== Rattus norvegicus Plxna3, Plexin-A3 ==

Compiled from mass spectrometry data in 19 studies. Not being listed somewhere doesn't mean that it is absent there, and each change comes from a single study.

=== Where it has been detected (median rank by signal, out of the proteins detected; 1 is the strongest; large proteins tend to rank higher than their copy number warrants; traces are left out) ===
lateral septum: rank 900 of 3800 (1 study)
muscle: rank 750 of 1400 (1 study)
spinal cord: rank 1600 of 3900 (2 studies, 1300 to 1800)
cultured neuronal cells: rank 2000 of 6300 (1 study)
cortical neurons: rank 1900 of 4700 (1 study)
brain: rank 1700 of 3000 (4 studies, 1400 to 1900)
frontal cortex: rank 2600 of 6700 (1 study)
cerebral cortex: rank 2000 of 3900 (1 study)
kidney: rank 1800 of 2700 (1 study)
hippocampus: rank 3700 of 8500 (2 studies, 1400 to 6000)
cerebellum molecular layer: rank 3300 of 5100 (1 study)
bone marrow mesenchymal stromal cells: rank 4300 of 7300 (1 study)
neurointermediate lobe of pituitary: rank 4400 of 7400 (2 studies, 4300 to 4400)

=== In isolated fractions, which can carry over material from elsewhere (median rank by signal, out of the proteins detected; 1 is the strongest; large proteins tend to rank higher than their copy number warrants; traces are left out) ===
L6 myoblasts, membranes: rank 1600 of 6200 (1 study)

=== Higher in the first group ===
7-day myotubes vs undifferentiated myoblasts [membrane-enriched fraction of rat L6 myoblast cell line differentiated into myotubes]: 1.3× (n=3)

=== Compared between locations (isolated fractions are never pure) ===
synaptic vesicle fraction vs synaptosome fraction [Rattus norvegicus brain]: 3.2× lower (n=3)
skeletal muscle vs liver, both fresh frozen [Rattus norvegicus]: 1.8× higher (n=4)
testis vs liver, both fresh frozen [Rattus norvegicus]: 4× lower (n=4)